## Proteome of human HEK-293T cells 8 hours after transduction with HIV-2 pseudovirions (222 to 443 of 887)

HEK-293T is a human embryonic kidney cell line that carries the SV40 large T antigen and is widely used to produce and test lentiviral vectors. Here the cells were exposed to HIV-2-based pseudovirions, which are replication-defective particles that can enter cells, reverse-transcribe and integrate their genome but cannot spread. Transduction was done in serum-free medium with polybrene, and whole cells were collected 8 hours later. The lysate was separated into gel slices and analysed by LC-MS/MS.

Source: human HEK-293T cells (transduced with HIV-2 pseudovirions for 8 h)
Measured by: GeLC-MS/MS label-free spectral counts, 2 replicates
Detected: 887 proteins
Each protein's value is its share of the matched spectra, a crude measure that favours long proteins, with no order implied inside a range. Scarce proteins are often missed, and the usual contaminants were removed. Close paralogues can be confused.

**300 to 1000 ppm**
AARS1; ACAT1; ACIN1; ACO2; ACTR3; ADAR; AIMP1; AIP; ALDOC; ANP32A; ANXA2; ANXA5; APEX1; APRT; ARHGDIA; ATAD3A; BCLAF1; CAD; CAND1; CAPZA1; CAT; CBS.
CBX3; CCT6A; CHD4; CKAP4; CLIC1; COPS3; CORO1C; COX4I1; CPNE1; CPS1; CPSF6; CSDE1; CSTF2; CTNNA1; CYCS; DBN1; DDX27; DDX39B; DHX15; DKC1; DNAJC7; DUT.
DYNC1H1; EBNA1BP2; EIF2S1; EIF3H; EIF4A3; EIF5B; ELAVL1; EMD; ETFB; EXOSC6; FARSA; FEN1; FKBP10; FTSJ3; G3BP1; GARS1; GART; GIGYF2; GLO1; GNB1; GOT1; GPHN.
H1-3; H2AZ1; HARS1; HCFC1; HDGF; HDLBP; HMGB2; HNRNPF; HNRNPUL1; HSPA4; HSPA4L; HSPB1; HTATSF1; HUWE1; ILF2; IMMT; IPO5; KARS1; KCTD12; KRI1; KRT18; KRT8.
KTN1; LARP1; LDHA; LMNA; LMNB1; LRPPRC; LRRC47; LRRC59; LUC7L2; MACROH2A1; MCM3; MCM4; MDH1; MSN; MYBBP1A; MYL6; NASP; NEFM; NHP2; NIFK; NME2; NOP56.
NOP58; NPM3; NUDT21; NUP153; NUP35; NUP93; NXF1; PABPN1; PAICS; PARK7; PCBP2; PCMT1; PDHA1; PDHB; PEBP1; POLR1C; POLR2A; PPP2R1A; PRDX4; PRDX5; PRMT5; PSMA5.
PSMC2; PSMC3; PSMD4; PSME3; PTGES3; PUF60; QKI; RAD50; RBBP4; RBM14; RBM3; RBM4; RBM8A; RCC2; RDX; RHOA; RNH1; RPL18; RPL23A; RPL27A; RPL28; RPL31.
RPL32; RPL36A; RPS10; RPS16; RPS18; RPS19; RPS25; RPS26; RPS27; RPS3; RPS4X; RRP1; RRP9; RRS1; RSL1D1; RTCB; RUVBL1; SAFB; SARNP; SART1; SCAMP3; SEPTIN11.
SF3A3; SLC25A5; SMC2; SMC3; SNRNP200; SNRNP70; SNRPA; SNRPA1; SNU13; SOD1; SPTBN1; SRP14; SRRT; SRSF10; SRSF9; SSB; SSBP1; STRAP; SUPT16H; TARDBP; TARS1; TCERG1.
TIMM44; TOMM34; TOP1; TOP2A; TPX2; TXNDC5; U2AF1; UBA2; UBE2M; UBXN1; UQCRC1; USP5; UTP14A; UTP18; VAT1; WARS1; WDR77; XRN2; YARS1; YWHAH; ZC3H14; ZC3HAV1.
ZFR; ZNF326.